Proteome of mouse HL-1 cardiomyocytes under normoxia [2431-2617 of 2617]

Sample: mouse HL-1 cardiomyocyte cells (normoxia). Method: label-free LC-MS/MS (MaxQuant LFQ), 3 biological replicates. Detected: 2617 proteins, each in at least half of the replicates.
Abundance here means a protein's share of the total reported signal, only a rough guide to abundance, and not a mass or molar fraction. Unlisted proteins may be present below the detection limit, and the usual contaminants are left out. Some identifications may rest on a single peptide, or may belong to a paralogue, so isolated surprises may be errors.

* Adprs: 4.1 ppm, seen in 2 of 3
* Stambpl1: 4.1 ppm, seen in 2 of 3
* Cdkn1a: 4.1 ppm, seen in 2 of 3
* Slx9: 4.1 ppm, seen in 2 of 3
* Pea15: 4.1 ppm
* Ppp3r1: 4 ppm, seen in 2 of 3
* Runx1: 4 ppm
* Anapc1: 4 ppm, seen in 2 of 3
* Apbb2: 4 ppm
* Top2b: 4 ppm, seen in 2 of 3
* Clint1: 4 ppm, seen in 2 of 3
* Pno1: 4 ppm, seen in 2 of 3
* Rchy1: 4 ppm
* Herc4: 4 ppm, seen in 2 of 3
* Mrpl11: 4 ppm, seen in 2 of 3
* Nelfa: 4 ppm, seen in 2 of 3
* Gtpbp4: 3.9 ppm, seen in 2 of 3
* Rrs1: 3.9 ppm, seen in 2 of 3
* Poldip2: 3.9 ppm
* Parp12: 3.9 ppm, seen in 2 of 3
* Mmp14: 3.9 ppm, seen in 2 of 3
* Gsk3a: 3.9 ppm, seen in 2 of 3
* Scoc: 3.9 ppm, seen in 2 of 3
* Uevld: 3.9 ppm, seen in 2 of 3
* Tmem106b: 3.8 ppm, seen in 2 of 3
* Wipi2: 3.8 ppm, seen in 2 of 3
* Tpm3: 3.8 ppm, seen in 2 of 3
* Acly: 3.8 ppm, seen in 2 of 3
* Wbp11: 3.8 ppm, seen in 2 of 3
* Ppp3ca/Ppp3cc: 3.8 ppm, seen in 2 of 3
* Arpc5l: 3.8 ppm, seen in 2 of 3
* Gprc5a: 3.8 ppm, seen in 2 of 3
* Exoc4: 3.8 ppm, seen in 2 of 3
* Vps25: 3.8 ppm, seen in 2 of 3
* Nelfe: 3.8 ppm, seen in 2 of 3
* Hspbap1: 3.8 ppm, seen in 2 of 3
* Ssr3: 3.8 ppm
* Pura: 3.8 ppm, seen in 2 of 3
* Tom1: 3.7 ppm, seen in 2 of 3
* Gfm2: 3.7 ppm, seen in 2 of 3
* Ampd2: 3.7 ppm, seen in 2 of 3
* Mrpl44: 3.7 ppm, seen in 2 of 3
* Nipsnap3b: 3.7 ppm, seen in 2 of 3
* Mthfd2: 3.7 ppm
* Gale: 3.6 ppm, seen in 2 of 3
* Pwp1: 3.6 ppm, seen in 2 of 3
* Polr2g: 3.6 ppm, seen in 2 of 3
* Noc4l: 3.6 ppm
* Polr1a: 3.6 ppm, seen in 2 of 3
* Uchl5: 3.6 ppm, seen in 2 of 3
* Ppt1: 3.5 ppm, seen in 2 of 3
* Specc1l: 3.5 ppm, seen in 2 of 3
* Ndufa9: 3.5 ppm, seen in 2 of 3
* Lsm14a: 3.5 ppm, seen in 2 of 3
* Pdcd11: 3.5 ppm, seen in 2 of 3
* Vnn1: 3.5 ppm, seen in 2 of 3
* Ddx23: 3.5 ppm, seen in 2 of 3
* Atp2b4: 3.5 ppm, seen in 2 of 3
* Mrc2: 3.5 ppm, seen in 2 of 3
* Rbfox2: 3.5 ppm, seen in 2 of 3
* Rab5b: 3.5 ppm
* RO60: 3.4 ppm
* Naa20: 3.4 ppm, seen in 2 of 3
* Vps26c: 3.4 ppm, seen in 2 of 3
* Lnpep: 3.4 ppm, seen in 2 of 3
* Yipf5: 3.4 ppm, seen in 2 of 3
* Zmat3: 3.4 ppm
* Mrpl15: 3.3 ppm, seen in 2 of 3
* Ddx24: 3.3 ppm, seen in 2 of 3
* Ddr2/Ddr1: 3.3 ppm, seen in 2 of 3
* Pmm1: 3.3 ppm, seen in 2 of 3
* Tmx4: 3.3 ppm, seen in 2 of 3
* Tex2: 3.3 ppm, seen in 2 of 3
* Ncaph2: 3.3 ppm, seen in 2 of 3
* Zfand1: 3.3 ppm, seen in 2 of 3
* Saal1: 3.2 ppm, seen in 2 of 3
* Rpp30: 3.2 ppm, seen in 2 of 3
* Ubr2: 3.2 ppm, seen in 2 of 3
* Arhgap17: 3.2 ppm, seen in 2 of 3
* Elp2: 3.2 ppm, seen in 2 of 3
* Ptgs2: 3.2 ppm, seen in 2 of 3
* Mak16: 3.1 ppm, seen in 2 of 3
* Coro1c/Coro6: 3.1 ppm, seen in 2 of 3
* Prepl: 3.1 ppm, seen in 2 of 3
* Necap1: 3.1 ppm, seen in 2 of 3
* Actl6a/Actl6b: 3.1 ppm, seen in 2 of 3
* Prrc2b: 3.1 ppm, seen in 2 of 3
* Ate1: 3 ppm, seen in 2 of 3
* Mlst8: 3 ppm, seen in 2 of 3
* Pkig: 3 ppm, seen in 2 of 3
* Baz1a: 3 ppm, seen in 2 of 3
* Mrps21: 3 ppm, seen in 2 of 3
* Nop14: 2.9 ppm, seen in 2 of 3
* Nln: 2.9 ppm
* Oasl2: 2.9 ppm
* Strip1/Strip2: 2.9 ppm, seen in 2 of 3
* Cdc42ep1: 2.9 ppm, seen in 2 of 3
* Mrps9: 2.9 ppm, seen in 2 of 3
* Akt1: 2.8 ppm, seen in 2 of 3
* Rwdd1: 2.8 ppm, seen in 2 of 3
* Zwilch: 2.8 ppm, seen in 2 of 3
* Washc5: 2.8 ppm
* Mrpl39: 2.7 ppm
* Tox4/Tox/Tox3: 2.7 ppm, seen in 2 of 3
* Ndufb5: 2.7 ppm, seen in 2 of 3
* Wdr26: 2.7 ppm, seen in 2 of 3
* Trmt6: 2.7 ppm, seen in 2 of 3
* Dmap1: 2.7 ppm, seen in 2 of 3
* Papola/Papolb: 2.7 ppm, seen in 2 of 3
* Rbm33: 2.7 ppm, seen in 2 of 3
* Dnajc28: 2.6 ppm, seen in 2 of 3
* Wdr44: 2.6 ppm, seen in 2 of 3
* Srpra: 2.6 ppm, seen in 2 of 3
* Tgm2: 2.6 ppm, seen in 2 of 3
* Ubqln4: 2.6 ppm, seen in 2 of 3
* Mical2: 2.5 ppm, seen in 2 of 3
* Esf1: 2.5 ppm, seen in 2 of 3
* Unc45a: 2.5 ppm, seen in 2 of 3
* Nifk: 2.5 ppm, seen in 2 of 3
* Armc1: 2.5 ppm, seen in 2 of 3
* Nol7: 2.5 ppm, seen in 2 of 3
* Gemin6: 2.5 ppm, seen in 2 of 3
* Mrpl1: 2.5 ppm, seen in 2 of 3
* Ap1m1/Ap1m2: 2.5 ppm, seen in 2 of 3
* Gabpa: 2.4 ppm, seen in 2 of 3
* Naa30: 2.4 ppm, seen in 2 of 3
* Gli3: 2.4 ppm, seen in 2 of 3
* Eif1ad: 2.4 ppm, seen in 2 of 3
* Cdh2: 2.4 ppm, seen in 2 of 3
* Tle3: 2.4 ppm, seen in 2 of 3
* Sart1: 2.4 ppm, seen in 2 of 3
* Zc3h14: 2.3 ppm, seen in 2 of 3
* Eif3m: 2.3 ppm, seen in 2 of 3
* Strn4: 2.3 ppm, seen in 2 of 3
* Nt5dc3: 2.3 ppm, seen in 2 of 3
* Tubg1/Tubg2: 2.3 ppm, seen in 2 of 3
* Itpr3/Itpr2/Itpr1: 2.2 ppm, seen in 2 of 3
* Mkln1: 2.2 ppm, seen in 2 of 3
* Mcat: 2.2 ppm, seen in 2 of 3
* Ppm1a: 2.2 ppm, seen in 2 of 3
* Atg5: 2.2 ppm
* Sap30bp: 2.2 ppm, seen in 2 of 3
* Cybc1: 2.2 ppm, seen in 2 of 3
* Ankle2: 2.2 ppm
* Atp6v1h: 2.1 ppm, seen in 2 of 3
* Crot: 2.1 ppm, seen in 2 of 3
* Bag5: 2.1 ppm, seen in 2 of 3
* Wdr45b: 2.1 ppm, seen in 2 of 3
* Dusp12: 2.1 ppm, seen in 2 of 3
* Prim2: 2.1 ppm, seen in 2 of 3
* Tacc3: 2.1 ppm, seen in 2 of 3
* Rbm19: 2.1 ppm, seen in 2 of 3
* Rab3a: 2 ppm, seen in 2 of 3
* Alg2: 2 ppm, seen in 2 of 3
* Inppl1: 2 ppm, seen in 2 of 3
* Pdk1: 2 ppm, seen in 2 of 3
* Dbr1: 2 ppm, seen in 2 of 3
* Ccdc25: 2 ppm, seen in 2 of 3
* Wiz: 2 ppm, seen in 2 of 3
* Mrps7: 2 ppm, seen in 2 of 3
* Rufy1/Rufy3/Rufy2: 1.9 ppm, seen in 2 of 3
* Man2a1/Man2a2: 1.9 ppm, seen in 2 of 3
* Q91V76 (Ester hydrolase C11orf54 homolog): 1.9 ppm
* Rhot1: 1.9 ppm, seen in 2 of 3
* Maip1: 1.8 ppm, seen in 2 of 3
* Fbln2: 1.8 ppm, seen in 2 of 3
* Uqcc4: 1.7 ppm, seen in 2 of 3
* Smarcc1: 1.7 ppm, seen in 2 of 3
* Pum3: 1.7 ppm, seen in 2 of 3
* Nsun4: 1.7 ppm, seen in 2 of 3
* Ccdc124: 1.6 ppm, seen in 2 of 3
* Elmo2: 1.6 ppm, seen in 2 of 3
* Tm9sf2: 1.6 ppm, seen in 2 of 3
* Prim1: 1.5 ppm, seen in 2 of 3
* Rtkn: 1.5 ppm, seen in 2 of 3
* Thumpd3: 1.4 ppm, seen in 2 of 3
* Dnaja3: 1.4 ppm, seen in 2 of 3
* Nup153: 1.4 ppm, seen in 2 of 3
* Lsm14b: 1.3 ppm, seen in 2 of 3
* Jmjd6: 1.3 ppm, seen in 2 of 3
* Slc25a11: 1.2 ppm, seen in 2 of 3
* Aven: 1.2 ppm
* Bpnt2: 0.91 ppm, seen in 2 of 3
* Cnot7: 0.62 ppm
* Runx3/Runx2: 0.62 ppm, seen in 2 of 3
* Gabarapl2: 0.48 ppm
* Stt3a: 0.38 ppm, seen in 2 of 3